# Proteome of wild-type human iPSC-derived cardiac cultures at day 5 of differentiation (rows 1–296 of 6220)

Wild-type human induced pluripotent stem cells were directed toward the cardiomyocyte lineage and sampled at day 5, an early point when cultures consist mainly of cardiac mesoderm and progenitor cells and not yet of beating cardiomyocytes. Whole-cell protein extracts were analysed by label-free mass spectrometry.

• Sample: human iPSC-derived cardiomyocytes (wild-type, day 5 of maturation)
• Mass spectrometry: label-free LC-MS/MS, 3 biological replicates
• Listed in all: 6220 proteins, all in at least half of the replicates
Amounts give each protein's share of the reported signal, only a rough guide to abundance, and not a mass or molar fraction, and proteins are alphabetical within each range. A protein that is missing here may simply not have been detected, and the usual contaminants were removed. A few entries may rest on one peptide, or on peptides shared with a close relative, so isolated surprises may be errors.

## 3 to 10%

| Gene name | Description |
| --- | --- |
| ACTB | Actin, cytoplasmic 1 |
| H2AC18 | Histone H2A type 2-A |
| H4C1 | Histone H4 |

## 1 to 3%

| Gene | Protein |
| --- | --- |
| EEF1A1 | Elongation factor 1-alpha |
| ENO1 | Alpha-enolase |
| GAPDH | Glyceraldehyde-3-phosphate dehydrogenase |
| KRT19 | Keratin, type I cytoskeletal 19 |
| KRT8 | Keratin, type II cytoskeletal 8 |
| NPM1 | Nucleophosmin |
| PKM | Pyruvate kinase PKM |
| TUBA1A | Tubulin alpha-1A chain |
| TUBB | Tubulin beta chain |

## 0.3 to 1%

| Symbol | Protein name |
| --- | --- |
| CFL1 | Cofilin, non-muscle isoform |
| CKB | Creatine kinase B-type |
| EEF2 | Elongation factor 2 |
| H2AC25 | Histone H2A type 3 |
| H2AZ1 | Histone H2A.Z |
| H2BC18 | Histone H2B type 2-F |
| HNRNPA1 | Helix-destabilizing protein |
| HNRNPA2B1 | Heterogeneous nuclear ribonucleoproteins A2/B1 |
| HNRNPA3 | Heterogeneous nuclear ribonucleoprotein A3 |
| HNRNPD | Heterogeneous nuclear ribonucleoprotein D0 |
| HNRNPK | Heterogeneous nuclear ribonucleoprotein K |
| HNRNPU | Heterogeneous nuclear ribonucleoprotein U |
| HSP90AB1 | Heat shock protein HSP 90-beta |
| HSP90B1 | Endoplasmin |
| HSPA8 | Heat shock cognate 71 kDa protein |
| KRT18 | Keratin, type I cytoskeletal 18 |
| PDIA3 | Protein disulfide-isomerase A3 |
| PRDX1 | Peroxiredoxin-1 |
| PRDX6 | Peroxiredoxin-6 |
| PSPC1 | Paraspeckle component 1 |
| RPSA | Small ribosomal subunit protein uS2 |
| SERPINH1 | Serpin H1 |
| SET | Protein SET |
| TPI1 | Triosephosphate isomerase |
| TUBB2A | Tubulin beta-2A chain |
| TUBB4A | Tubulin beta-4A chain |
| TUBB4B | Tubulin beta-4B chain |
| VCP | Transitional endoplasmic reticulum ATPase |
| VIM | Vimentin |

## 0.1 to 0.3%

| Gene name | Name |
| --- | --- |
| ACTA2 | Actin, aortic smooth muscle |
| ACTN1 | Alpha-actinin-1 |
| AHNAK | Neuroblast differentiation-associated protein AHNAK |
| AKR1B1 | Aldo-keto reductase family 1 member B1 |
| ALDOA | Fructose-bisphosphate aldolase A |
| ANP32A | Acidic leucine-rich nuclear phosphoprotein 32 family member A |
| ANXA2 | Annexin A2 |
| ANXA6 | Annexin A6 |
| ATIC | Bifunctional purine biosynthesis protein ATIC |
| ATP5F1A | ATP synthase F(1) complex subunit alpha, mitochondrial |
| ATP5F1B | ATP synthase F(1) complex subunit beta, mitochondrial |
| BBX | HMG box transcription factor BBX |
| BTF3 | Transcription factor BTF3 |
| C15orf38-AP3S2 | Arpin |
| CALR | Calreticulin |
| CARHSP1 | Calcium-regulated heat-stable protein 1 |
| CCT2 | T-complex protein 1 subunit beta |
| CCT8 | T-complex protein 1 subunit theta |
| CIAO2B | Cytosolic iron-sulfur assembly component 2B |
| CRABP2 | Cellular retinoic acid-binding protein 2 |
| DDX39B | Spliceosome RNA helicase DDX39B |
| DPYSL3 | Dihydropyrimidinase-related protein 3 |
| EIF4A1 | Eukaryotic initiation factor 4A-I |
| FASN | Fatty acid synthase |
| FDFT1 | Squalene synthase |
| FSCN1 | Fascin |
| GANAB | Neutral alpha-glucosidase AB |
| GARS1 | Diadenosine tetraphosphate synthetase |
| GMFB | Glia maturation factor beta |
| GSTP1 | Glutathione S-transferase P |
| H2AC21 | Histone H2A type 2-B |
| H2AX | Histone H2AX |
| H3C1 | Histone H3.1 |
| H3C15 | Histone H3.2 |
| HINT1 | Adenosine 5'-monophosphoramidase HINT1 |
| HNRNPA0 | Heterogeneous nuclear ribonucleoprotein A0 |
| HNRNPC | Heterogeneous nuclear ribonucleoproteins C1/C2 |
| HNRNPL | Heterogeneous nuclear ribonucleoprotein L |
| HNRNPR | Heterogeneous nuclear ribonucleoprotein R |
| HSP90AA1 | Heat shock protein HSP 90-alpha |
| HSPA1B | Heat shock 70 kDa protein 1B |
| HSPA5 | Endoplasmic reticulum chaperone BiP |
| HSPD1 | 60 kDa heat shock protein, mitochondrial |
| HSPE1 | 10 kDa heat shock protein, mitochondrial |
| ILF3 | Interleukin enhancer-binding factor 3 |
| LDHA | L-lactate dehydrogenase A chain |
| LDHB | L-lactate dehydrogenase B chain |
| LNPEP | Leucyl-cystinyl aminopeptidase |
| MACROH2A2 | Core histone macro-H2A.2 |
| MYH10 | Myosin-10 |
| MYH9 | Myosin-9 |
| NAP1L1 | Nucleosome assembly protein 1-like 1 |
| NCL | Nucleolin |
| NME1-NME2 | Nucleoside diphosphate kinase |
| PCBP1 | Poly(rC)-binding protein 1 |
| PDIA6 | Protein disulfide-isomerase A6 |
| PEBP1 | Phosphatidylethanolamine-binding protein 1 |
| PFN1 | Profilin-1 |
| PGAM1 | Phosphoglycerate mutase 1 |
| PGK1 | Phosphoglycerate kinase 1 |
| POTEF | POTE ankyrin domain family member F |
| PPIA | Peptidyl-prolyl cis-trans isomerase A |
| PPIB | Peptidyl-prolyl cis-trans isomerase B |
| PRDX2 | Peroxiredoxin-2 |
| PTBP1 | Polypyrimidine tract-binding protein 1 |
| RACK1 | Small ribosomal subunit protein RACK1 |
| RAN | GTP-binding nuclear protein Ran |
| RBBP4 | Histone-binding protein RBBP4 |
| RPL10 | Large ribosomal subunit protein uL16 |
| RPL11 | 60S ribosomal protein L11 |
| RPL17 | 60S ribosomal protein L17 |
| RPL3 | Large ribosomal subunit protein uL3 |
| RPL7 | 60S ribosomal protein L7 |
| RPL8 | Large ribosomal subunit protein uL2 |
| RPN1 | Dolichyl-diphosphooligosaccharide--protein glycosyltransferase subunit 1 |
| RPS11 | Small ribosomal subunit protein uS17 |
| RPS3A | 40S ribosomal protein S3a |
| RPS4X | Small ribosomal subunit protein eS4, X isoform |
| RPS7 | Small ribosomal subunit protein eS7 |
| RPS8 | Small ribosomal subunit protein eS8 |
| SFPQ | Splicing factor, proline- and glutamine-rich |
| SORBS2 | Sorbin and SH3 domain-containing protein 2 |
| SRSF3 | Serine/arginine-rich-splicing factor 3 |
| SSB | Lupus La protein |
| STIP1 | Stress-induced-phosphoprotein 1 |
| TKT | Transketolase |
| TPT1 | Translationally-controlled tumor protein |
| TRIM28 | Transcription intermediary factor 1-beta |
| TTN | Titin |
| TUBA1C | Tubulin alpha chain |
| UBA1 | Ubiquitin-like modifier-activating enzyme 1 |
| VCL | Vinculin |
| VWA5A | von Willebrand factor A domain-containing protein 5A |
| WDR1 | WD repeat-containing protein 1 |
| WNK3 | Serine/threonine-protein kinase WNK3 |
| XRCC5 | X-ray repair cross-complementing protein 5 |
| XRCC6 | X-ray repair cross-complementing protein 6 |
| YWHAZ | 14-3-3 protein zeta/delta |

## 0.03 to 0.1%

| Symbol | Description |
| --- | --- |
| A0A087WV05 | c-Myc-binding protein |
| ACAT2 | Acetyl-CoA acetyltransferase, cytosolic |
| ACLY | ATP-citrate synthase |
| ACTA1 | Actin, alpha skeletal muscle |
| ACTN2 | Alpha-actinin-2 |
| ACTN4 | Alpha-actinin-4 |
| ALCAM | CD166 antigen |
| ANP32B | Acidic leucine-rich nuclear phosphoprotein 32 family member B |
| APEH | Acylamino-acid-releasing enzyme |
| APEX1 | DNA repair nuclease/redox regulator APEX1 |
| BNIPL | Bcl-2/adenovirus E1B 19 kDa-interacting protein 2-like protein |
| BRCA2 | Breast cancer type 2 susceptibility protein |
| CACYBP | Calcyclin-binding protein |
| CANX | Calnexin |
| CAP1 | Adenylyl cyclase-associated protein 1 |
| CAPN1 | Calpain-1 catalytic subunit |
| CAPRIN1 | Caprin-1 |
| CCT3 | T-complex protein 1 subunit gamma |
| CCT4 | T-complex protein 1 subunit delta |
| CCT5 | T-complex protein 1 subunit epsilon |
| CCT6A | T-complex protein 1 subunit zeta |
| CCT7 | T-complex protein 1 subunit eta |
| CDC42 | Cell division control protein 42 homolog |
| CLTC | Clathrin heavy chain |
| CNDP2 | Cytosolic non-specific dipeptidase |
| CNN3 | Calponin-3 |
| COPB1 | Coatomer subunit beta |
| CTSC | Dipeptidyl peptidase 1 |
| CTSD | Cathepsin D |
| DBN1 | Drebrin |
| DDOST | Dolichyl-diphosphooligosaccharide--protein glycosyltransferase 48 kDa subunit |
| DDX1 | ATP-dependent RNA helicase DDX1 |
| DDX3X | ATP-dependent RNA helicase DDX3X |
| DDX5 | DEAD box protein 5 |
| DHX15 | ATP-dependent RNA helicase DHX15 |
| DHX9 | ATP-dependent RNA helicase A |
| DPYSL2 | Dihydropyrimidinase-related protein 2 |
| EEF1B2 | Elongation factor 1-beta |
| EIF3A | Eukaryotic translation initiation factor 3 subunit A |
| EIF4A3 | Eukaryotic initiation factor 4A-III |
| EIF5A | Eukaryotic translation initiation factor 5A-1 |
| EPRS1 | Bifunctional glutamate/proline--tRNA ligase |
| EZR | Ezrin |
| FKBP4 | Peptidyl-prolyl cis-trans isomerase FKBP4 |
| FLNA | Filamin-A |
| FUBP1 | Far upstream element-binding protein 1 |
| FUS | RNA-binding protein FUS |
| G3BP1 | Ras GTPase-activating protein-binding protein 1 |
| GDI2 | Rab GDP dissociation inhibitor beta |
| GMPS | GMP synthase [glutamine-hydrolyzing] |
| GOT2 | Aspartate aminotransferase, mitochondrial |
| GPI | Glucose-6-phosphate isomerase |
| GTF2I | General transcription factor II-I |
| H3BNC9 | 40S ribosomal protein S17 |
| HAS1 | Hyaluronan synthase 1 |
| HDGF | Hepatoma-derived growth factor |
| HECW1 | E3 ubiquitin-protein ligase HECW1 |
| HNRNPAB | Heterogeneous nuclear ribonucleoprotein A/B |
| HNRNPF | Heterogeneous nuclear ribonucleoprotein F |
| HNRNPH1 | Heterogeneous nuclear ribonucleoprotein H |
| HNRNPM | Heterogeneous nuclear ribonucleoprotein M |
| HSP90AB4P | Putative heat shock protein HSP 90-beta 4 |
| HSPA4 | Heat shock 70 kDa protein 4 |
| HSPA9 | Stress-70 protein, mitochondrial |
| IDH1 | Isocitrate dehydrogenase [NADP] cytoplasmic |
| IGF2BP1 | Insulin-like growth factor 2 mRNA-binding protein 1 |
| IQGAP1 | Ras GTPase-activating-like protein IQGAP1 |
| LIN28A | Protein lin-28 homolog A |
| LMNB1 | Lamin-B1 |
| LRPPRC | Leucine-rich PPR motif-containing protein, mitochondrial |
| MATR3 | Matrin-3 |
| MCM4 | DNA replication licensing factor MCM4 |
| MCM6 | DNA replication licensing factor MCM6 |
| MCM7 | DNA replication licensing factor MCM7 |
| MDH2 | Malate dehydrogenase, mitochondrial |
| MIF | Macrophage migration inhibitory factor |
| MSH6 | DNA mismatch repair protein Msh6 |
| MTHFD1 | C-1-tetrahydrofolate synthase, cytoplasmic |
| MYL9 | Myosin regulatory light polypeptide 9 |
| NIPSNAP1 | Protein NipSnap homolog 1 |
| NONO | Non-POU domain-containing octamer-binding protein |
| NPC2 | Epididymal secretory protein E1 |
| NSMCE4A | Non-structural maintenance of chromosomes element 4 homolog A |
| NUTF2 | Nuclear transport factor 2 |
| OAT | Ornithine aminotransferase, mitochondrial |
| PA2G4 | Proliferation-associated protein 2G4 |
| PABPN1 | Polyadenylate-binding protein 2 |
| PAFAH1B2 | Platelet-activating factor acetylhydrolase IB subunit alpha2 |
| PAFAH1B3 | Platelet-activating factor acetylhydrolase IB subunit alpha1 |
| PAICS | Bifunctional phosphoribosylaminoimidazole carboxylase/phosphoribosylaminoimidazole succinocarboxamide synthetase |
| PAPSS1 | Bifunctional 3'-phosphoadenosine 5'-phosphosulfate synthase 1 |
| PARK7 | Parkinson disease protein 7 |
| PARP1 | Poly [ADP-ribose] polymerase 1 |
| PCBP2 | Poly(rC)-binding protein 2 |
| PDIA4 | Protein disulfide-isomerase A4 |
| PGD | 6-phosphogluconate dehydrogenase, decarboxylating |
| PHB1 | Prohibitin 1 |
| PPP2CA | Serine/threonine-protein phosphatase 2A catalytic subunit alpha isoform |
| PPT1 | Palmitoyl-protein hydrolase 1 |
| PRDX3 | Thioredoxin-dependent peroxide reductase, mitochondrial |
| PRKDC | DNA-dependent protein kinase catalytic subunit |
| PRPF19 | Pre-mRNA-processing factor 19 |
| PSIP1 | PC4 and SFRS1-interacting protein |
| PSMA5 | Proteasome subunit alpha type-5 |
| PSMC5 | 26S proteasome regulatory subunit 8 |
| PTMS | Parathymosin |
| RBBP7 | Histone-binding protein RBBP7 |
| RCC2 | Protein RCC2 |
| RPA3 | Replication protein A 14 kDa subunit |
| RPL10A | Large ribosomal subunit protein uL1 |
| RPL12 | Large ribosomal subunit protein uL11 |
| RPL14 | Large ribosomal subunit protein eL14 |
| RPL4 | Large ribosomal subunit protein uL4 |
| RPL5 | 60S ribosomal protein L5 |
| RPL7A | Large ribosomal subunit protein eL8 |
| RPL9 | Large ribosomal subunit protein uL6 |
| RPLP0 | Large ribosomal subunit protein uL10 |
| RPS10 | Small ribosomal subunit protein eS10 |
| RPS12 | Small ribosomal subunit protein eS12 |
| RPS13 | Small ribosomal subunit protein uS15 |
| RPS15 | Small ribosomal subunit protein uS19 |
| RPS18 | Small ribosomal subunit protein uS13 |
| RPS2 | Small ribosomal subunit protein uS5 |
| RPS28 | Small ribosomal subunit protein eS28 |
| RPS3 | Small ribosomal subunit protein uS3 |
| RPS5 | 40S ribosomal protein S5 |
| S100A11 | Protein S100-A11 |
| SEPTIN2 | Septin-2 |
| SEPTIN7 | Septin-7 |
| SERPINB9 | Serpin B9 |
| SF3A3 | Splicing factor 3A subunit 3 |
| SLC1A5 | Amino acid transporter |
| SLC25A3 | Phosphate carrier protein, mitochondrial |
| SLC3A2 | 4F2 cell-surface antigen heavy chain |
| SMARCC1 | SWI/SNF complex subunit SMARCC1 |
| SNRPD2 | Small nuclear ribonucleoprotein Sm D2 |
| SNRPD3 | Small nuclear ribonucleoprotein Sm D3 |
| SNX9 | Sorting nexin-9 |
| SPTAN1 | Spectrin alpha chain, non-erythrocytic 1 |
| SPTBN1 | Spectrin beta chain, non-erythrocytic 1 |
| SRSF10 | Serine/arginine-rich splicing factor 10 |
| SUB1 | Activated RNA polymerase II transcriptional coactivator p15 |
| SUPT16H | FACT complex subunit SPT16 |
| SYNCRIP | Heterogeneous nuclear ribonucleoprotein Q |
| TAGLN | Transgelin |
| TCP1 | T-complex protein 1 subunit alpha |
| TPM4 | Tropomyosin alpha-4 chain |
| UBE2D2 | Ubiquitin-conjugating enzyme E2 D2 |
| UCHL1 | Ubiquitin carboxyl-terminal hydrolase isozyme L1 |
| UGGT1 | UDP-glucose:glycoprotein glucosyltransferase 1 |
| UGP2 | UTP--glucose-1-phosphate uridylyltransferase |
| VDAC1 | Non-selective voltage-gated ion channel VDAC1 |
| VDAC2 | Outer mitochondrial membrane protein porin 2 |
| XPO1 | Exportin-1 |
| YWHAE | 14-3-3 protein epsilon |
| YWHAG | 14-3-3 protein gamma |
| YWHAQ | 14-3-3 protein theta |

The most abundant proteins are histones, cytoskeletal actin and tubulins, translation factors and glycolytic enzymes, which is typical of proliferating progenitor cells. The simple-epithelial keratins KRT8, KRT18 and KRT19 rank high, consistent with an early epithelial-like state inherited from the stem cells. Cardiac sarcomeric proteins do not appear near the top, which fits cells that have not yet become cardiomyocytes.